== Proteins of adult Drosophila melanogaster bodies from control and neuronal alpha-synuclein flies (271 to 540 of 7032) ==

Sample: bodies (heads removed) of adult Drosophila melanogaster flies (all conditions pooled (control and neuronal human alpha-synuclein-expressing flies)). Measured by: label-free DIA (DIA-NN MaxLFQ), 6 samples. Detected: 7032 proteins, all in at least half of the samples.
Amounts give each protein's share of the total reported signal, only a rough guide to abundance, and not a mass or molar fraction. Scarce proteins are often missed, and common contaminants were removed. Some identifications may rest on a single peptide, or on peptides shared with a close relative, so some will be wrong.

- Acp76A – Accessory gland protein Acp76A  650 ppm
- Got1 – Aspartate transaminase  650 ppm
- mle – Dosage compensation regulator mle  650 ppm
- RpL9 – Large ribosomal subunit protein uL6  640 ppm
- ND-B17 – Complex I-B17  640 ppm
- RpL14 – Large ribosomal subunit protein eL14  640 ppm
- Dmel\CG12818 – RH64960p  640 ppm
- RpS3 – Small ribosomal subunit protein uS3  640 ppm
- BcDNA.LD23634 – BcDNA.LD23634  630 ppm
- Mgstl – Glutathione transferase  630 ppm
- GH07925p – Short/branched chain specific acyl-CoA dehydrogenase, mitochondrial  630 ppm
- Calr – Calreticulin  630 ppm
- BEST:GH22856 – 4-alpha-glucanotransferase  620 ppm
- RpS16 – Small ribosomal subunit protein uS9  620 ppm
- Dmel\CG17472 – GEO08953p1  620 ppm
- S-Lap2 – Cysteinylglycine-S-conjugate dipeptidase  620 ppm
- RpL6 – 60S ribosomal protein L6  620 ppm
- Obp51a – Odorant binding protein c  610 ppm
- fau – Protein anoxia up-regulated  610 ppm
- Ar3 – BcDNA.GH10614  600 ppm
- ND-B17.2 – NADH dehydrogenase [ubiquinone] 1 alpha subcomplex subunit 12  600 ppm
- Tctp – Translationally-controlled tumor protein homolog  600 ppm
- Shmt – Serine hydroxymethyltransferase  600 ppm
- Trap1 – Heat shock protein 75 kDa, mitochondrial  600 ppm
- RpL18A – Large ribosomal subunit protein eL20  600 ppm
- RpS25 – Small ribosomal subunit protein eS25  600 ppm
- P32 – CG6459 protein  590 ppm
- RpL8 – Large ribosomal subunit protein uL2  590 ppm
- Hsc70-5 – Heat shock 70 kDa protein cognate 5  590 ppm
- Trxr1 – Thioredoxin reductase 1, mitochondrial  590 ppm
- Eglp4 – Entomoglyceroporin 4, isoform F  590 ppm
- Lsp2 – Larval serum protein 2  580 ppm
- nrv2 – Sodium/potassium-transporting ATPase subunit beta-2  580 ppm
- Dmel\CG2852 – Peptidyl-prolyl cis-trans isomerase  580 ppm
- Pgd – 6-phosphogluconate dehydrogenase, decarboxylating  580 ppm
- Irp-1B – Citrate hydro-lyase  580 ppm
- Nurf-38 – Inorganic pyrophosphatase  570 ppm
- ND-B14.5B – NADH dehydrogenase [ubiquinone] 1 subunit C2  570 ppm
- ND-13A – NADH dehydrogenase [ubiquinone] iron-sulfur protein 6, mitochondrial  570 ppm
- anon-SAGE:Wang-110 – trypsin  570 ppm
- scpr-C – Venom allergen-1  570 ppm
- lost – LD30155p  570 ppm
- eEF1alpha2 – Elongation factor 1-alpha 2  570 ppm
- Ldsdh1 – Short-chain dehydrogenase/reductase 3  570 ppm
- ND-B16.6 – Complex I-B16.6  560 ppm
- RpS15 – 40S ribosomal protein S15  560 ppm
- slgA – Proline dehydrogenase 1, mitochondrial  560 ppm
- Aldh-III – Aldehyde dehydrogenase type III, isoform Q  560 ppm
- nrv3 – Nervana 3, isoform E  550 ppm
- Glys – Glycogen [starch] synthase  550 ppm
- Rab1 – FI01544p  550 ppm
- P5CDh1 – Multifunctional fusion protein  550 ppm
- chic – Profilin  550 ppm
- Gabat – (S)-3-amino-2-methylpropionate transaminase  550 ppm
- RpL3 – Large ribosomal subunit protein uL3  550 ppm
- Acsl – Acyl-CoA synthetase long-chain, isoform J  540 ppm
- futsch – Microtubule-associated protein futsch  540 ppm
- fbp – Fructose-bisphosphatase  540 ppm
- RpL10 – Large ribosomal subunit protein uL16  540 ppm
- Prosalpha2 – Proteasome subunit alpha type-2  540 ppm
- RpLP0 – Large ribosomal subunit protein uL10  540 ppm
- mt:Cyt-b – Cytochrome b  530 ppm
- ND-PDSW – NADH dehydrogenase [ubiquinone] 1 beta subcomplex subunit 10  530 ppm
- RpS12 – Small ribosomal subunit protein eS12  530 ppm
- Idgf4 – Chitinase-like protein Idgf4  530 ppm
- ReepB – Receptor expression-enhancing protein  530 ppm
- RpL34a – 60S ribosomal protein L34  520 ppm
- ERp60 – Protein disulfide-isomerase  520 ppm
- RpL24 – Large ribosomal subunit protein eL24  520 ppm
- Pebp1 – LP12095p  510 ppm
- Vha13 – V-type proton ATPase subunit G  510 ppm
- RpS14a/RpS14b – Small ribosomal subunit protein uS11A  510 ppm
- RpL26 – GEO07453p1  510 ppm
- RpL15 – Large ribosomal subunit protein eL15  510 ppm
- D2hgdh – D-2-hydroxyglutarate dehydrogenase, mitochondrial  510 ppm
- spidey – RH59310p  500 ppm
- ACC – Acetyl-CoA carboxylase  500 ppm
- Gs1 – Glutamine synthetase 1, mitochondrial  500 ppm
- TER94 – Transitional endoplasmic reticulum ATPase TER94  500 ppm
- Hex-C – Phosphotransferase  490 ppm
- Cpr – NADPH--cytochrome P450 reductase  490 ppm
- colt – Congested-like trachea protein  490 ppm
- MKP-like – Dual specificity protein phosphatase  490 ppm
- ND-B15 – Complex I-B15  490 ppm
- mt:ND5 – NADH-ubiquinone oxidoreductase chain 5  490 ppm
- svr – Carboxypeptidase D  490 ppm
- bero – UPAR/Ly6 domain-containing protein bero  490 ppm
- nrv1 – Sodium/potassium-transporting ATPase subunit beta-1  490 ppm
- Mitofilin – MICOS complex subunit Mic60  490 ppm
- RpL22 – Large ribosomal subunit protein eL22  480 ppm
- ND-ASHI – NADH dehydrogenase [ubiquinone] 1 beta subcomplex subunit 8, mitochondrial  480 ppm
- eIF4A – Eukaryotic initiation factor 4A  480 ppm
- Cyp6d5 – Probable cytochrome P450 6d5  480 ppm
- ocn – Sex-regulated protein janus-B  480 ppm
- RpL35A – 60S ribosomal protein L35a  480 ppm
- Obp99c – GEO07291p1  480 ppm
- AOX1 – Aldehyde oxidase 1  480 ppm
- Obsc – Protein Obscurin  480 ppm
- Arf1 – ADP-ribosylation factor 1  480 ppm
- HspB8 – RE23625p  480 ppm
- lectin-29Ca – Lectin-29Ca  470 ppm
- GluProRS – Bifunctional glutamate/proline--tRNA ligase  470 ppm
- l(2)efl – Protein lethal(2)essential for life  470 ppm
- Ahcy – Adenosylhomocysteinase  470 ppm
- RpL32 – Large ribosomal subunit protein eL32  470 ppm
- Fkbp14 – Peptidylprolyl isomerase  470 ppm
- ND-B12 – Complex I-B12  460 ppm
- Fer1HCH – Ferritin  460 ppm
- l(2)01289 – Lethal (2) 01289, isoform F  450 ppm
- CG12562 – Aldose 1-epimerase  450 ppm
- RpL7 – Large ribosomal subunit protein uL30  450 ppm
- CG45076 – Uncharacterized protein CG45076  450 ppm
- RpS23 – Small ribosomal subunit protein uS12  450 ppm
- Acp53Ea – Accessory gland protein Acp53Ea  450 ppm
- Dmel\CG9512 – GH11762p  450 ppm
- LManVI – Alpha-mannosidase  450 ppm
- Vha16-1 – V-type proton ATPase 16 kDa proteolipid subunit c  440 ppm
- Hsdl2 – Hydroxysteroid dehydrogenase-like protein 2  440 ppm
- Vha44 – V-type proton ATPase subunit C  440 ppm
- Gale – UDP-glucose 4-epimerase  440 ppm
- Ugt49B1 – UDP-glucuronosyltransferase  440 ppm
- PPO1 – tyrosinase  430 ppm
- Zasp66 – Z band alternatively spliced PDZ-motif protein 66, isoform E  430 ppm
- Rab3 – Ras-related protein Rab-3  430 ppm
- RpL30 – 60S ribosomal protein L30  430 ppm
- GstE9 – Glutathione S transferase E9  420 ppm
- Dmel\CG8199 – 2-oxoisovalerate dehydrogenase subunit alpha  420 ppm
- imd – Protein immune deficiency  420 ppm
- CG32919 – Fatty acyl-CoA reductase  420 ppm
- Aralar – Electrogenic aspartate/glutamate antiporter Aralar, mitochondrial  420 ppm
- Prx2540-2 – Peroxiredoxin 2540-2  420 ppm
- RpL19 – Large ribosomal subunit protein eL19  410 ppm
- AcCoAS – Acetyl-coenzyme A synthetase  410 ppm
- Vha100-2 – V-type proton ATPase subunit a  410 ppm
- Mal-A7 – Maltase A7, isoform A  410 ppm
- HIP/HIP-R – Hsc70-interacting protein 1  410 ppm
- Vha36-1 – V-type proton ATPase subunit D 1  410 ppm
- trol – Terribly reduced optic lobes, isoform AT  410 ppm
- RpL21 – 60S ribosomal protein L21  410 ppm
- Prosalpha3 – Proteasome subunit alpha type-4  410 ppm
- VhaSFD – V-type proton ATPase subunit H  410 ppm
- Mtpbeta – acetyl-CoA C-acyltransferase  410 ppm
- BP1077 – HDC03337  410 ppm
- dj-1beta – Protein dj-1beta  410 ppm
- RpS4 – Small ribosomal subunit protein eS4  400 ppm
- Dmel\CG6262 – Trehalase  400 ppm
- pug – C-1-tetrahydrofolate synthase, cytoplasmic  400 ppm
- mt:ND1 – NADH-ubiquinone oxidoreductase chain 1  400 ppm
- anon-SAGE:Wang-122 – Uncharacterized protein, isoform B  400 ppm
- Dip-B – Dipeptidase B, isoform A  400 ppm
- Tret1 – Trehalose transporter 1  400 ppm
- eEF1gamma – Elongation factor 1-gamma  400 ppm
- cathD – Cathepsin D  400 ppm
- Gip – Putative hydroxypyruvate isomerase  390 ppm
- Dmel\CG12171 – RE01652p  390 ppm
- CG17896 – Probable methylmalonate-semialdehyde/malonate-semialdehyde dehydrogenase [acylating], mitochondrial  390 ppm
- CG15347-RB – LP18071p  390 ppm
- Mic26-27 – MICOS complex subunit  390 ppm
- Hex-A – Phosphotransferase  390 ppm
- RpL31 – Large ribosomal subunit protein eL31  390 ppm
- RpL38 – Large ribosomal subunit protein eL38  390 ppm
- Galk – GH11113p  380 ppm
- Rho1 – Ras-like GTP-binding protein Rho1  380 ppm
- shg – DE-cadherin  380 ppm
- Obp99b – General odorant-binding protein 99b  380 ppm
- Pdxk – Pyridoxal kinase  380 ppm
- cg10407 – Juvenile hormone binding protein 5, isoform C  380 ppm
- RpL28 – Large ribosomal subunit protein eL28  380 ppm
- Dmel\CG7910 – AT07710p  370 ppm
- RpL11 – Large ribosomal subunit protein uL5  370 ppm
- NdufA3 – NADH dehydrogenase [ubiquinone] 1 alpha subcomplex subunit 3  370 ppm
- Prosalpha7 – Proteasome subunit alpha type-3  370 ppm
- Past1 – AT21416p  370 ppm
- Idgf6 – Imaginal disk growth factor 6  370 ppm
- Dmel\CG5946 – NADH-cytochrome b5 reductase  370 ppm
- SP191 – AT20289p  370 ppm
- SsRbeta – Translocon-associated protein subunit beta  370 ppm
- Jheh1 – Epoxide hydrolase  360 ppm
- RpS17 – Small ribosomal subunit protein eS17  360 ppm
- Dmel\CG9331 – Glyoxylate reductase/hydroxypyruvate reductase  360 ppm
- CG9231 – UPF0389 protein CG9231  360 ppm
- Spn77Bb – Serpin 77Bb  360 ppm
- loopin-1 – Cysteinylglycine-S-conjugate dipeptidase  360 ppm
- Dmel\CG1907 – Mitochondrial 2-oxoglutarate/malate carrier protein  360 ppm
- Prx3 – Thioredoxin-dependent peroxide reductase, mitochondrial  360 ppm
- RpS5a – Small ribosomal subunit protein uS7A  360 ppm
- BEST:GH12586 – IP01061p  360 ppm
- COX5A – Cytochrome c oxidase subunit 5A, mitochondrial  360 ppm
- RpL17 – Large ribosomal subunit protein uL22  350 ppm
- PMCA – Calcium-transporting ATPase  350 ppm
- Col4a1 – Collagen alpha-1(IV) chain  350 ppm
- lectin-46Ca – Lectin-46Ca  350 ppm
- RpS24 – 40S ribosomal protein S24  350 ppm
- ND-SGDH – Complex I-SGDH  340 ppm
- anon-69Ag – FI19811p1  340 ppm
- CG10628 – GTP-binding protein 10 homolog  340 ppm
- Prosalpha6 – Proteasome subunit alpha type-1  340 ppm
- Usp5 – Ubiquitin carboxyl-terminal hydrolase  340 ppm
- RpS27 – 40S ribosomal protein S27  340 ppm
- Dmel\CG43788 – Uncharacterized protein  340 ppm
- SH3PX1 – Sorting nexin  340 ppm
- Mp20 – Muscle-specific protein 20  340 ppm
- CG7639 – SAM50-like protein CG7639  330 ppm
- cPges – Cytosolic Prostaglandin E synthase  330 ppm
- nrm – Neuromusculin, isoform E  330 ppm
- Cpr65Au – Cuticular protein 65Au, isoform A  330 ppm
- Prosalpha1 – Proteasome subunit alpha type-6  330 ppm
- Dmel\CG13220 – GEO09659p1  330 ppm
- Dmel\CG11267 – 10 kDa heat shock protein, mitochondrial  330 ppm
- grsm – Granny smith, isoform F  330 ppm
- TpnC41C – Troponin C, isoform 1  330 ppm
- Dmel\CG1213 – GH17672p  330 ppm
- RpS8 – Small ribosomal subunit protein eS8  330 ppm
- Ak1 – Adenylate kinase 1  330 ppm
- SP – Accessory gland-specific peptide 70A  320 ppm
- Agpat3 – 1-Acylglycerol-3-phosphate O-acyltransferase 3, isoform E  320 ppm
- Pax – Paxillin  320 ppm
- Glt – Glutactin  320 ppm
- Mal-A6 – Maltase A6, isoform C  310 ppm
- Rpt6 – 26S proteasome regulatory subunit 8  310 ppm
- GstE12 – Glutathione S transferase E12, isoform A  310 ppm
- Aldh7A1 – Aldehyde dehydrogenase (NAD(+))  310 ppm
- Dmel\CG5958 – MIP26555p1  310 ppm
- Ppn – Papilin  310 ppm
- Cisd – CDGSH iron-sulfur domain protein  310 ppm
- Dmel\CG7781 – Protein quiver  310 ppm
- Mkk4 – MAP kinase kinase 4, isoform A  310 ppm
- Amy-p – Alpha-amylase A  310 ppm
- Fatp1 – Fatty acid transport protein 1, isoform F  310 ppm
- PPO2 – Phenoloxidase 2  310 ppm
- Fundc1 – RE45833p  310 ppm
- Sfxn1-3 – Sideroflexin-1-3  310 ppm
- Dmel\CG4377 – GH06474p  300 ppm
- lectin-46Cb – AT03573p  300 ppm
- RpL36 – Large ribosomal subunit protein eL36  300 ppm
- Arf4 – ADP ribosylation factor 4  300 ppm
- Argl – Argininosuccinate lyase, isoform B  300 ppm
- Hsp60C – 60 kDa heat shock protein homolog 2, mitochondrial  300 ppm
- Sc2 – Very-long-chain enoyl-CoA reductase  300 ppm
- CLIP-190 – Restin homolog  300 ppm
- RpS30 – 40S ribosomal protein S30  290 ppm
- Dmel\CG9399 – Mitochondrial pyruvate carrier  290 ppm
- CG31145 – Extracellular serine/threonine protein CG31145  290 ppm
- CG8858 – Proteasome-associated protein ECM29 homolog  290 ppm
- ppl – Glycine cleavage system H protein, mitochondrial  290 ppm
- RpS19a – Small ribosomal subunit protein eS19A  290 ppm
- LManII – Alpha-mannosidase  290 ppm
- Nacalpha – Nascent polypeptide-associated complex subunit alpha  290 ppm
- RpS11 – Small ribosomal subunit protein uS17  290 ppm
- Gdi – Rab GDP dissociation inhibitor  290 ppm
- VhaAC45 – V-type proton ATPase subunit S1  290 ppm
- RpS21 – Small ribosomal subunit protein eS21  290 ppm
- Etf-QO – Electron transfer flavoprotein-ubiquinone oxidoreductase  290 ppm
- AOX3 – Aldehyde oxidase 3, isoform A  290 ppm
- Sec61alpha – DSec61alpha  280 ppm
- CT19744 – Uncharacterized protein, isoform B  280 ppm
- ACSL1 – Long-chain-fatty-acid--CoA ligase  280 ppm
- Hsp26 – Heat shock protein 26  280 ppm
- Hibadh – 3-hydroxyisobutyrate dehydrogenase, mitochondrial  280 ppm
- Nipsnap – Protein NipSnap  280 ppm
- CtsL1 – Cathepsin L1  280 ppm
- Mecr – Enoyl-[acyl-carrier-protein] reductase, mitochondrial  280 ppm
- Cyp6t1 – Probable cytochrome P450 6t1  280 ppm
- Indy – Protein I'm not dead yet  280 ppm
- Bbd – Uncharacterized protein, isoform A  280 ppm
- CG4666 – Protein THEM6  280 ppm
- Sar1 – small monomeric GTPase  280 ppm
- Rpn2 – 26S proteasome non-ATPase regulatory subunit 1  280 ppm
- Sfp51E – Seminal fluid protein 51E  280 ppm
- Lsd-1 – Lipid storage droplets surface-binding protein 1  280 ppm